# Heart oxylipins after transverse aortic constriction in wild-type mice

Pressure overload from transverse aortic constriction drives cardiac hypertrophy and remodeling, processes in which lipid mediators derived from polyunsaturated fatty acids may take part. Male mice with a floxed but Cre-negative Pla2g6 gene received constriction or a sham operation, and whole hearts were measured with a targeted LC-MS/MS panel of oxylipins and free fatty acids.

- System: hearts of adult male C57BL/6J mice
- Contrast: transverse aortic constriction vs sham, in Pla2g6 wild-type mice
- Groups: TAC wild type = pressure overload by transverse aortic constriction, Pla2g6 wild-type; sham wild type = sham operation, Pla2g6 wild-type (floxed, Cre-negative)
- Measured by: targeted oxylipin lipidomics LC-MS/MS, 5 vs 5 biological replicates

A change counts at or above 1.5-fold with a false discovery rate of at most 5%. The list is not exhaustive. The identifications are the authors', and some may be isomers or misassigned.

Of 92 compounds compared, none was higher and 2 lower in “TAC wild type” than in “sham wild type”.

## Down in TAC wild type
15-HEPE: 3.7-fold, 5/5 agree, q=0.006.

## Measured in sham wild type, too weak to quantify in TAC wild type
4,14-diHDoHE: 4/5 replicates.

Few oxylipins pass the strict test after constriction, and those that do, the eicosapentaenoic acid product 15-HEPE and a docosahexaenoic acid diol, are low-signal species. Such small oxylipin signals vary considerably between individual hearts, so single changes should be read with caution.